== Mus musculus Granzyme K (Gzmk) [O35205] ==

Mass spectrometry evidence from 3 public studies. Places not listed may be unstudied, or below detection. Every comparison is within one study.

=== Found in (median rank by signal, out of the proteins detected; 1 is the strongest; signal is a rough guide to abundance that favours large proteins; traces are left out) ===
CD8+ T cells [#4100 of 7700 (1 study)]
cytotoxic T cells [#3900 of 6000 (1 study)]

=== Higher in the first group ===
mouse CD8 T cells activated and expanded in culture for 8 days; Dot1l knockout vs wild type: 2.7× (n=4)